Title: Acot3, Acyl-CoA thioesterase 3 in Rattus norvegicus

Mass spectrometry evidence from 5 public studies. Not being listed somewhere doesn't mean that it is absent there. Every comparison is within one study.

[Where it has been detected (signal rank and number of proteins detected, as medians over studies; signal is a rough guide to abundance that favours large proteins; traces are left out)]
- bone marrow mesenchymal stromal cells — rank 1900 of 7300 (1 study)
- kidney — rank 3500 of 7600 (2 studies, 3300 to 3600)
- INS-1E cells — rank 4200 of 10000 (1 study)
- heart — rank 3800 of 6700 (1 study)

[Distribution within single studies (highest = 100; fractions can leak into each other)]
- fractions of INS-1E cells: membranes 100, whole 64, cytoplasm 26, nucleus 23

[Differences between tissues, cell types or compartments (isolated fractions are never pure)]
- cytoplasm vs total lysate [Rattus norvegicus INS-1E cells]: 3.5x lower (n=3)
- nucleus vs total lysate [Rattus norvegicus INS-1E cells]: 2.9x lower (n=3)